## Danio rerio fkbp2 – peptidylprolyl isomerase [A9JSW0]

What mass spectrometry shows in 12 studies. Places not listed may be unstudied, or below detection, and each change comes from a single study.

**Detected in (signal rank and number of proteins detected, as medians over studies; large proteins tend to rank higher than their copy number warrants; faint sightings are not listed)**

• liver — no. 490 of 5200 (1 study)
• endothelial cells — no. 430 of 2000 (1 study)
• sperm — no. 670 of 4700 (1 study)
• embryo — no. 620 of 3800 (3 studies, 470 to 2600)
• larval trunk — no. 850 of 5700 (1 study)
• PAC2 cells — no. 910 of 6400 (1 study)
• testis — no. 500 of 1100 (1 study)
• eye — no. 840 of 2700 (1 study)
• larva — no. 1400 of 6000 (1 study)
• atrium — no. 2300 of 5300 (1 study)
• ventricle — no. 2300 of 5000 (1 study)